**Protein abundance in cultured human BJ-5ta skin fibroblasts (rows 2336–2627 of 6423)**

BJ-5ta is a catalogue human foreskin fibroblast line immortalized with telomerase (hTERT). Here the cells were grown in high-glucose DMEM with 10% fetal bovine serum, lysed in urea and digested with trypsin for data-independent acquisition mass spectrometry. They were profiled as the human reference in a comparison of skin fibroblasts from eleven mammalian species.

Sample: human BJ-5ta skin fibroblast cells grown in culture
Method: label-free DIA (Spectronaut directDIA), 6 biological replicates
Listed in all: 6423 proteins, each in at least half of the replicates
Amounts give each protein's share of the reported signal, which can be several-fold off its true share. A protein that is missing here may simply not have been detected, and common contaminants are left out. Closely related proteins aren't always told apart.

2336. EXOSC7 Exosome complex component RRP42	39 ppm
2337. VPS18 Vacuolar protein sorting-associated protein 18 homolog	39 ppm
2338. TMA7 Translation machinery-associated protein 7	39 ppm
2339. OSTC Oligosaccharyltransferase complex subunit OSTC	39 ppm
2340. MAP2K1 Dual specificity mitogen-activated protein kinase kinase 1	39 ppm
2341. CDC42BPA Serine/threonine-protein kinase MRCK alpha	39 ppm
2342. ZCCHC8 Zinc finger CCHC domain-containing protein 8	39 ppm
2343. ARHGEF40 Rho guanine nucleotide exchange factor 40	39 ppm
2344. IWS1 Protein IWS1 homolog	39 ppm
2345. GGCT Gamma-glutamylcyclotransferase	39 ppm
2346. DPP4 Dipeptidyl peptidase 4	38 ppm
2347. TCAF1 TRPM8 channel-associated factor 1	38 ppm
2348. KIF4A Chromosome-associated kinesin KIF4A	38 ppm
2349. MOXD1 DBH-like monooxygenase protein 1	38 ppm
2350. KRR1 KRR1 small subunit processome component homolog	38 ppm
2351. WLS Protein wntless homolog	38 ppm
2352. USP24 Ubiquitin carboxyl-terminal hydrolase 24	38 ppm
2353. NDUFS2 NADH dehydrogenase [ubiquinone] iron-sulfur protein 2, mitochondrial	38 ppm
2354. EXOC2 Exocyst complex component 2	38 ppm
2355. IRF2BPL Probable E3 ubiquitin-protein ligase IRF2BPL	38 ppm
2356. AXL Tyrosine-protein kinase receptor UFO	38 ppm
2357. TUBB4A Tubulin beta-4A chain	38 ppm
2358. EXOC5 Exocyst complex component 5	38 ppm
2359. ASPSCR1 Tether containing UBX domain for GLUT4	38 ppm
2360. IKBKG NF-kappa-B essential modulator	38 ppm
2361. MAPK14 Mitogen-activated protein kinase 14	38 ppm
2362. DIABLO Diablo IAP-binding mitochondrial protein	38 ppm
2363. ASL Argininosuccinate lyase	38 ppm
2364. CHTOP Chromatin target of PRMT1 protein	38 ppm
2365. NIF3L1 NIF3-like protein 1	38 ppm
2366. SYNC Syncoilin	38 ppm
2367. EMC2 ER membrane protein complex subunit 2	38 ppm
2368. UBXN4 UBX domain-containing protein 4	38 ppm
2369. ATP6V1C1 V-type proton ATPase subunit C 1	38 ppm
2370. DAD1 Dolichyl-diphosphooligosaccharide--protein glycosyltransferase subunit DAD1	38 ppm
2371. SLC7A5 Large neutral amino acids transporter small subunit 1	38 ppm
2372. RBM26 RNA-binding protein 26	38 ppm
2373. SHCBP1 SHC SH2 domain-binding protein 1	38 ppm
2374. SRSF5 Serine/arginine-rich splicing factor 5	38 ppm
2375. NDRG3 Protein NDRG3	38 ppm
2376. PGAM5 Serine/threonine-protein phosphatase PGAM5, mitochondrial	38 ppm
2377. ENSP00000315775.5	38 ppm
2378. ARL1 ADP-ribosylation factor-like protein 1	38 ppm
2379. YES1 Tyrosine-protein kinase Yes	37 ppm
2380. ARHGEF7 Rho guanine nucleotide exchange factor 7	37 ppm
2381. PNPO Pyridoxine-5'-phosphate oxidase	37 ppm
2382. CD9 CD9 antigen	37 ppm
2383. MME Neprilysin	37 ppm
2384. AK5 Adenylate kinase isoenzyme 5	37 ppm
2385. BTF3L4 Transcription factor BTF3 homolog 4	37 ppm
2386. CHAMP1 Chromosome alignment-maintaining phosphoprotein 1	37 ppm
2387. ZNRD2 Protein ZNRD2	37 ppm
2388. PEF1 Peflin	37 ppm
2389. PNKP Bifunctional polynucleotide phosphatase/kinase	37 ppm
2390. TM9SF4 Transmembrane 9 superfamily member 4	37 ppm
2391. LACTB2 Endoribonuclease LACTB2	37 ppm
2392. AAMP Angio-associated migratory cell protein	37 ppm
2393. FKBP7 Peptidyl-prolyl cis-trans isomerase FKBP7	37 ppm
2394. NUMB Protein numb homolog	37 ppm
2395. CDKN2AIP CDKN2A-interacting protein	37 ppm
2396. RBM17 Splicing factor 45	37 ppm
2397. CEBPZ CCAAT/enhancer-binding protein zeta	37 ppm
2398. GYS1 Glycogen [starch] synthase, muscle	37 ppm
2399. M6PR Cation-dependent mannose-6-phosphate receptor	37 ppm
2400. EML4 Echinoderm microtubule-associated protein-like 4	37 ppm
2401. NSDHL Sterol-4-alpha-carboxylate 3-dehydrogenase, decarboxylating	37 ppm
2402. NEMF Ribosome quality control complex subunit NEMF	37 ppm
2403. NPM3 Nucleoplasmin-3	37 ppm
2404. MTHFD2 Bifunctional methylenetetrahydrofolate dehydrogenase/cyclohydrolase, mitochondrial	37 ppm
2405. REPS1 RalBP1-associated Eps domain-containing protein 1	37 ppm
2406. MGST1 Microsomal glutathione S-transferase 1	37 ppm
2407. DDR2 Discoidin domain-containing receptor 2	37 ppm
2408. TKFC Triokinase/FMN cyclase	37 ppm
2409. UBE2G2 Ubiquitin-conjugating enzyme E2 G2	37 ppm
2410. MPG DNA-3-methyladenine glycosylase	37 ppm
2411. RFC5 Replication factor C subunit 5	37 ppm
2412. EEF1E1 Eukaryotic translation elongation factor 1 epsilon-1	37 ppm
2413. RRAS Ras-related protein R-Ras	36 ppm
2414. MAP7D3 MAP7 domain-containing protein 3	36 ppm
2415. CDK2 Cyclin-dependent kinase 2	36 ppm
2416. ENSP00000433967.1	36 ppm
2417. RBM22 Pre-mRNA-splicing factor RBM22	36 ppm
2418. STXBP1 Syntaxin-binding protein 1	36 ppm
2419. HINT2 Adenosine 5'-monophosphoramidase HINT2	36 ppm
2420. WDFY1 WD repeat and FYVE domain-containing protein 1	36 ppm
2421. EIF2AK4 eIF-2-alpha kinase GCN2	36 ppm
2422. BPGM Bisphosphoglycerate mutase	36 ppm
2423. WDR5 WD repeat-containing protein 5	36 ppm
2424. PHLDB2 Pleckstrin homology-like domain family B member 2	36 ppm
2425. ARHGEF17 Rho guanine nucleotide exchange factor 17	36 ppm
2426. CCS Copper chaperone for superoxide dismutase	36 ppm
2427. NSA2 Ribosome biogenesis protein NSA2 homolog	36 ppm
2428. RAP1A Ras-related protein Rap-1A	36 ppm
2429. UQCRH Cytochrome b-c1 complex subunit 6, mitochondrial	36 ppm
2430. ACTR10 Actin-related protein 10	36 ppm
2431. RALA Ras-related protein Ral-A	36 ppm
2432. BABAM1 BRISC and BRCA1-A complex member 1	36 ppm
2433. PHPT1 14 kDa phosphohistidine phosphatase	36 ppm
2434. TRAPPC3 Trafficking protein particle complex subunit 3	36 ppm
2435. NUP85 Nuclear pore complex protein Nup85	36 ppm
2436. NT5DC1 5'-nucleotidase domain-containing protein 1	36 ppm
2437. PPFIA1 Liprin-alpha-1	36 ppm
2438. AHCYL1 S-adenosylhomocysteine hydrolase-like protein 1	36 ppm
2439. PPP4C Serine/threonine-protein phosphatase 4 catalytic subunit	36 ppm
2440. TMED2 Transmembrane emp24 domain-containing protein 2	36 ppm
2441. NAB2 NGFI-A-binding protein 2	36 ppm
2442. DDX47 Probable ATP-dependent RNA helicase DDX47	36 ppm
2443. SMN1 Survival motor neuron protein	36 ppm
2444. EIF2B2 Translation initiation factor eIF2B subunit beta	36 ppm
2445. SRPK1 SRSF protein kinase 1	36 ppm
2446. PYCR3 Pyrroline-5-carboxylate reductase 3	36 ppm
2447. NUP35 Nucleoporin NUP35	36 ppm
2448. RPAP3 RNA polymerase II-associated protein 3	36 ppm
2449. DNAJA3 DnaJ homolog subfamily A member 3, mitochondrial	36 ppm
2450. DNTTIP2 Deoxynucleotidyltransferase terminal-interacting protein 2	36 ppm
2451. CLPX ATP-dependent clpX-like chaperone, mitochondrial	36 ppm
2452. UBR7 Putative E3 ubiquitin-protein ligase UBR7	36 ppm
2453. MAPRE2 Microtubule-associated protein RP/EB family member 2	35 ppm
2454. DIS3L2 DIS3-like exonuclease 2	35 ppm
2455. DHCR24 Delta(24)-sterol reductase	35 ppm
2456. AKT1S1 Proline-rich AKT1 substrate 1	35 ppm
2457. SOWAHC Ankyrin repeat domain-containing protein SOWAHC	35 ppm
2458. BIRC6 Dual E2 ubiquitin-conjugating enzyme/E3 ubiquitin-protein ligase BIRC6	35 ppm
2459. SNX17 Sorting nexin-17	35 ppm
2460. ARL2 ADP-ribosylation factor-like protein 2	35 ppm
2461. UBE2Q2 Ubiquitin-conjugating enzyme E2 Q2	35 ppm
2462. MPST 3-mercaptopyruvate sulfurtransferase	35 ppm
2463. UFC1 Ubiquitin-fold modifier-conjugating enzyme 1	35 ppm
2464. DCAF13 DDB1- and CUL4-associated factor 13	35 ppm
2465. PDE6D Retinal rod rhodopsin-sensitive cGMP 3',5'-cyclic phosphodiesterase subunit delta	35 ppm
2466. IPO8 Importin-8	35 ppm
2467. KDM1A Lysine-specific histone demethylase 1A	35 ppm
2468. FARP1 FERM, ARHGEF and pleckstrin domain-containing protein 1	35 ppm
2469. AGK Acylglycerol kinase, mitochondrial	35 ppm
2470. TUT7 Terminal uridylyltransferase 7	35 ppm
2471. CDK6 Cyclin-dependent kinase 6	35 ppm
2472. SMAP Small acidic protein	35 ppm
2473. CUL5 Cullin-5	35 ppm
2474. ENSP00000492220.1	35 ppm
2475. EDC3 Enhancer of mRNA-decapping protein 3	35 ppm
2476. COG5 Conserved oligomeric Golgi complex subunit 5	35 ppm
2477. SPCS3 Signal peptidase complex subunit 3	35 ppm
2478. IDH3B Isocitrate dehydrogenase [NAD] subunit beta, mitochondrial	35 ppm
2479. IFI35 Interferon-induced 35 kDa protein	35 ppm
2480. DHX38 Pre-mRNA-splicing factor ATP-dependent RNA helicase PRP16	35 ppm
2481. UPF2 Regulator of nonsense transcripts 2	35 ppm
2482. ADPRS ADP-ribosylhydrolase ARH3	35 ppm
2483. ELP2 Elongator complex protein 2	35 ppm
2484. CD47 Leukocyte surface antigen CD47	35 ppm
2485. LGMN Legumain	35 ppm
2486. CBL E3 ubiquitin-protein ligase CBL	35 ppm
2487. OGFR Opioid growth factor receptor	35 ppm
2488. ITCH E3 ubiquitin-protein ligase Itchy homolog	35 ppm
2489. CRELD2 Protein disulfide isomerase CRELD2	35 ppm
2490. HCCS Holocytochrome c-type synthase	35 ppm
2491. ABCC1 Multidrug resistance-associated protein 1	34 ppm
2492. NDUFAB1 Acyl carrier protein, mitochondrial	34 ppm
2493. BAZ1B Tyrosine-protein kinase BAZ1B	34 ppm
2494. CPPED1 Serine/threonine-protein phosphatase CPPED1	34 ppm
2495. SETD3 Actin-histidine N-methyltransferase	34 ppm
2496. ZC3H7B Zinc finger CCCH domain-containing protein 7B	34 ppm
2497. NUBP2 Cytosolic Fe-S cluster assembly factor NUBP2	34 ppm
2498. FAM114A2 Protein FAM114A2	34 ppm
2499. PCYT2 Ethanolamine-phosphate cytidylyltransferase	34 ppm
2500. DDX20 Probable ATP-dependent RNA helicase DDX20	34 ppm
2501. ZMPSTE24 CAAX prenyl protease 1 homolog	34 ppm
2502. SRP19 Signal recognition particle 19 kDa protein	34 ppm
2503. DPM1 Dolichol-phosphate mannosyltransferase subunit 1	34 ppm
2504. NOP16 Nucleolar protein 16	34 ppm
2505. FIS1 Mitochondrial fission 1 protein	34 ppm
2506. ERLEC1 Endoplasmic reticulum lectin 1	34 ppm
2507. NUBP1 Cytosolic Fe-S cluster assembly factor NUBP1	34 ppm
2508. TECR Very-long-chain enoyl-CoA reductase	34 ppm
2509. UTP25 U3 small nucleolar RNA-associated protein 25 homolog	34 ppm
2510. EIF1AX Eukaryotic translation initiation factor 1A, X-chromosomal	34 ppm
2511. LTN1 E3 ubiquitin-protein ligase listerin	34 ppm
2512. LIN7A Protein lin-7 homolog A	34 ppm
2513. SPECC1L Cytospin-A	34 ppm
2514. EXOSC9 Exosome complex component RRP45	34 ppm
2515. SREK1 Splicing regulatory glutamine/lysine-rich protein 1	34 ppm
2516. UTP20 Small subunit processome component 20 homolog	34 ppm
2517. BPNT2 Golgi-resident adenosine 3',5'-bisphosphate 3'-phosphatase	34 ppm
2518. PPM1A Protein phosphatase 1A	33 ppm
2519. ASCC2 Activating signal cointegrator 1 complex subunit 2	33 ppm
2520. NME1 Nucleoside diphosphate kinase A	33 ppm
2521. TNFAIP2 Tumor necrosis factor alpha-induced protein 2	33 ppm
2522. HSDL2 Hydroxysteroid dehydrogenase-like protein 2	33 ppm
2523. SPC24 Kinetochore protein Spc24	33 ppm
2524. CTSK Cathepsin K	33 ppm
2525. CYB5R1 NADH-cytochrome b5 reductase 1	33 ppm
2526. NR3C1 Glucocorticoid receptor	33 ppm
2527. TBK1 Serine/threonine-protein kinase TBK1	33 ppm
2528. PUS7 Pseudouridylate synthase 7 homolog	33 ppm
2529. UTP4 U3 small nucleolar RNA-associated protein 4 homolog	33 ppm
2530. SAV1 Protein salvador homolog 1	33 ppm
2531. INTS13 Integrator complex subunit 13	33 ppm
2532. THADA tRNA (32-2'-O)-methyltransferase regulator THADA	33 ppm
2533. TRIR Telomerase RNA component interacting RNase	33 ppm
2534. OSBPL9 Oxysterol-binding protein-related protein 9	33 ppm
2535. MRPS7 Small ribosomal subunit protein uS7m	33 ppm
2536. ARMT1 Damage-control phosphatase ARMT1	33 ppm
2537. DARS2 Aspartate--tRNA ligase, mitochondrial	33 ppm
2538. SMARCB1 SWI/SNF-related matrix-associated actin-dependent regulator of chromatin subfamily B member 1	33 ppm
2539. FAT1 Protocadherin Fat 1	33 ppm
2540. WDR3 WD repeat-containing protein 3	33 ppm
2541. STARD13 StAR-related lipid transfer protein 13	33 ppm
2542. MRPS34 Small ribosomal subunit protein mS34	33 ppm
2543. GNAI3 Guanine nucleotide-binding protein G(i) subunit alpha-3	33 ppm
2544. SEC62 Translocation protein SEC62	33 ppm
2545. CD63 CD63 antigen	33 ppm
2546. LLGL1 Lethal(2) giant larvae protein homolog 1	33 ppm
2547. GNE Bifunctional UDP-N-acetylglucosamine 2-epimerase/N-acetylmannosamine kinase	33 ppm
2548. COG1 Conserved oligomeric Golgi complex subunit 1	32 ppm
2549. SKIC2 Superkiller complex protein 2	32 ppm
2550. HRAS GTPase HRas	32 ppm
2551. SLC16A3 Monocarboxylate transporter 4	32 ppm
2552. USP13 Ubiquitin carboxyl-terminal hydrolase 13	32 ppm
2553. ENY2 Transcription and mRNA export factor ENY2	32 ppm
2554. UBQLN2 Ubiquilin-2	32 ppm
2555. HMGN1 Non-histone chromosomal protein HMG-14	32 ppm
2556. NDUFA13 NADH dehydrogenase [ubiquinone] 1 alpha subcomplex subunit 13	32 ppm
2557. BABAM2 BRISC and BRCA1-A complex member 2	32 ppm
2558. AGO3 Protein argonaute-3	32 ppm
2559. VKORC1 Vitamin K epoxide reductase complex subunit 1	32 ppm
2560. KPNA1 Importin subunit alpha-5	32 ppm
2561. USP8 Ubiquitin carboxyl-terminal hydrolase 8	32 ppm
2562. APBB1IP Amyloid beta A4 precursor protein-binding family B member 1-interacting protein	32 ppm
2563. RAB23 Ras-related protein Rab-23	32 ppm
2564. MRPL38 Large ribosomal subunit protein mL38	32 ppm
2565. MT-ATP8 ATP synthase F(0) complex subunit 8	32 ppm
2566. RABGAP1 Rab GTPase-activating protein 1	32 ppm
2567. DNPH1 5-hydroxymethyl-dUMP N-hydrolase	32 ppm
2568. DDX3Y ATP-dependent RNA helicase DDX3Y	32 ppm
2569. PANK4 4'-phosphopantetheine phosphatase	32 ppm
2570. MAD1L1 Mitotic spindle assembly checkpoint protein MAD1	32 ppm
2571. RFLNB Refilin-B	32 ppm
2572. FAM3C Protein FAM3C	32 ppm
2573. KIF20A Kinesin-like protein KIF20A	32 ppm
2574. MOB1B MOB kinase activator 1B	32 ppm
2575. C12orf57 Protein C10	32 ppm
2576. CDC42BPB Serine/threonine-protein kinase MRCK beta	32 ppm
2577. EXOSC4 Exosome complex component RRP41	32 ppm
2578. SELENOH Selenoprotein H	32 ppm
2579. NAV1 Neuron navigator 1	32 ppm
2580. GLUL Glutamine synthetase	32 ppm
2581. DCAF7 DDB1- and CUL4-associated factor 7	32 ppm
2582. LNPK Endoplasmic reticulum junction formation protein lunapark	32 ppm
2583. AAMDC Mth938 domain-containing protein	31 ppm
2584. ENSP00000366035.3	31 ppm
2585. SLC25A12 Electrogenic aspartate/glutamate antiporter SLC25A12, mitochondrial	31 ppm
2586. PPP1R2 Protein phosphatase inhibitor 2	31 ppm
2587. EML3 Echinoderm microtubule-associated protein-like 3	31 ppm
2588. MRPL23 Large ribosomal subunit protein uL23m	31 ppm
2589. NUDCD2 NudC domain-containing protein 2	31 ppm
2590. CBX1 Chromobox protein homolog 1	31 ppm
2591. RDH11 Retinol dehydrogenase 11	31 ppm
2592. XAB2 Pre-mRNA-splicing factor SYF1	31 ppm
2593. NQO2 Ribosyldihydronicotinamide dehydrogenase [quinone]	31 ppm
2594. PHF5A PHD finger-like domain-containing protein 5A	31 ppm
2595. DPF2 Zinc finger protein ubi-d4	31 ppm
2596. SYPL1 Synaptophysin-like protein 1	31 ppm
2597. PRPSAP1 Phosphoribosyl pyrophosphate synthase-associated protein 1	31 ppm
2598. HMOX2 Heme oxygenase 2	31 ppm
2599. SLC4A1AP Kanadaptin	31 ppm
2600. ARPC1A Actin-related protein 2/3 complex subunit 1A	31 ppm
2601. MOCS2 Molybdopterin synthase sulfur carrier subunit	31 ppm
2602. RRP1 Ribosomal RNA processing protein 1 homolog A	31 ppm
2603. PPP1CC Serine/threonine-protein phosphatase PP1-gamma catalytic subunit	31 ppm
2604. CNTNAP1 Contactin-associated protein 1	31 ppm
2605. UTP18 U3 small nucleolar RNA-associated protein 18 homolog	31 ppm
2606. AFG3L2 Mitochondrial inner membrane m-AAA protease component AFG3L2	31 ppm
2607. ARF5 ADP-ribosylation factor 5	31 ppm
2608. TIMM50 Mitochondrial import inner membrane translocase subunit TIM50	31 ppm
2609. C11orf98 Uncharacterized protein C11orf98	31 ppm
2610. GPX1 Glutathione peroxidase 1	31 ppm
2611. CCDC93 Coiled-coil domain-containing protein 93	31 ppm
2612. GSK3A Glycogen synthase kinase-3 alpha	31 ppm
2613. LBR Delta(14)-sterol reductase LBR	31 ppm
2614. LSG1 Large subunit GTPase 1 homolog	31 ppm
2615. MRPL17 Large ribosomal subunit protein bL17m	31 ppm
2616. NBAS NBAS subunit of NRZ tethering complex	31 ppm
2617. RAB35 Ras-related protein Rab-35	31 ppm
2618. PPP4R3A Serine/threonine-protein phosphatase 4 regulatory subunit 3A	31 ppm
2619. ACOX1 Peroxisomal acyl-coenzyme A oxidase 1	31 ppm
2620. HMGCL Hydroxymethylglutaryl-CoA lyase, mitochondrial	31 ppm
2621. VPS35L VPS35 endosomal protein-sorting factor-like	31 ppm
2622. PDPR Pyruvate dehydrogenase phosphatase regulatory subunit, mitochondrial	31 ppm
2623. FKBP14 Peptidyl-prolyl cis-trans isomerase FKBP14	31 ppm
2624. ALG2 Alpha-1,3/1,6-mannosyltransferase ALG2	31 ppm
2625. FHL3 Four and a half LIM domains protein 3	31 ppm
2626. SAMHD1 Deoxynucleoside triphosphate triphosphohydrolase SAMHD1	31 ppm
2627. RAB32 Ras-related protein Rab-32	31 ppm